**Arabidopsis leaf membrane proteins 3 hours after avrRpt2 induction compared with before**

Arabidopsis plants with intact RPM1 and RPS2 immune receptors and a dexamethasone-inducible avrRpt2 transgene were treated with dexamethasone. Leaf membrane fractions were compared between 3 hours after treatment and the time of treatment. AvrRpt2, a Pseudomonas syringae effector, is recognized through RPS2, which triggers effector-triggered immunity, a response that includes calcium influx and a burst of reactive oxygen species.

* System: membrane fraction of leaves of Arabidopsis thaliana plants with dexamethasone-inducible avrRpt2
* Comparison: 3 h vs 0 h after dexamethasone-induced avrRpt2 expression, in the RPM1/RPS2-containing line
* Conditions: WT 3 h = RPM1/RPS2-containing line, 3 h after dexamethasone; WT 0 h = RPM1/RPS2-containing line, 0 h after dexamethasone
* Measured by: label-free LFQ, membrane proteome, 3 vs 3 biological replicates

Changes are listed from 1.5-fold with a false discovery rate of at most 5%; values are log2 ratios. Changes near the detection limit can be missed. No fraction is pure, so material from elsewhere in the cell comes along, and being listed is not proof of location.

Of 2469 proteins tested, 1 was higher and none lower in “WT 3 h” than in “WT 0 h”.

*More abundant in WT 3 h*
Symbol,Description,Log2 ratio,Same direction in
At4g34150,Calcium-dependent lipid-binding (CaLB domain) family protein,+3.5,3/3

A protein that rises is a calcium-dependent lipid-binding protein with a C2 (CaLB) domain. Such domains attach proteins to membranes when calcium rises, which fits the calcium signalling of effector-triggered immunity. Time and exposure to dexamethasone also differ between the two groups, but the increase was much weaker in rpm1 rps2 plants given the same treatment.